Gallus gallus PPP2CA, Serine/threonine-protein phosphatase 2A catalytic subunit alpha isoform

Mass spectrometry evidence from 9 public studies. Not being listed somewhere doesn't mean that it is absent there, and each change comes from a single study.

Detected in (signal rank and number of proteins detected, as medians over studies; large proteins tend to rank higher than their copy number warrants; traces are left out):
brain  #240 of 6300 (1 study)
chondrogenic micromass culture  #620 of 5900 (1 study)
liver  #760 of 5300 (1 study)
DF-1 cells (Gallus gallus with Infectious bursal disease virus)  #580 of 2900 (1 study)
DT40 cells  #780 of 5100 (2 studies, 440 to 1100)
DF-1 cells  #590 of 2800 (1 study)
bursa of Fabricius (Gallus gallus with Reticuloendotheliosis virus)  #970 of 5600 (1 study)
embryonic fibroblasts  #650 of 2300 (1 study)
breast muscle  #540 of 1300 (1 study)

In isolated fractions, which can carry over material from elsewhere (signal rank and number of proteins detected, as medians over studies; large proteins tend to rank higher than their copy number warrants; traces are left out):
DT40 cells, chromatin  #940 of 4200 (1 study)

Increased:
day 6 vs day 1 of chondrogenic culture [chondrogenic micromass cultures from chicken embryonic limb bud chondroprogenitor cells]: 1.5× (n=3)